## Macaca fascicularis CMTM5 (CKLF like MARVEL transmembrane domain containing 5) [A0A2K5UPQ2]

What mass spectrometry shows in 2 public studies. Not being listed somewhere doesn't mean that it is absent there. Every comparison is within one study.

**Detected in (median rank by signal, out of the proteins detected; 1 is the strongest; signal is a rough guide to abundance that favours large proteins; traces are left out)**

  cerebral cortex — no. 1800 of 5300 (1 study)
  spinal cord — no. 1800 of 5200 (1 study)

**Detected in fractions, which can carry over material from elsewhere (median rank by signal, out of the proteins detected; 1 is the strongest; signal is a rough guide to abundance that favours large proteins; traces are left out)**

  cerebral cortex, synaptosomes — no. 1800 of 7900 (1 study)